== Plasmodium falciparum PF3D7_0317200 (non-specific serine/threonine protein kinase) [O77385] ==

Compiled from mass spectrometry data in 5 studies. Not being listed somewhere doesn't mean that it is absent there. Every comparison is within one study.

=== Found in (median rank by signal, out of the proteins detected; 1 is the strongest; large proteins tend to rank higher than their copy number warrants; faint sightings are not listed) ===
cultured cells (Plasmodium falciparum with Homo sapiens)	rank 770 of 2500 (1 study)
cultured cells	rank 1100 of 3800 (2 studies, 840 to 1400)
gametocytes	rank 1300 of 4300 (1 study)
asexual blood stage (Plasmodium falciparum with Homo sapiens)	rank 2200 of 5900 (1 study)

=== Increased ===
GID2 knockout vs wild type, in Plasmodium falciparum parasites in cultured human red blood cells, whole cell lysate: 1.7× (n=5)

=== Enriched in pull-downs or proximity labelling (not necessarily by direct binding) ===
OZ727 probe (1 h) vs DMSO, in click-chemistry pull-downs of alkylated proteins from Plasmodium falciparum-infected human red blood cells: 49× (n=6)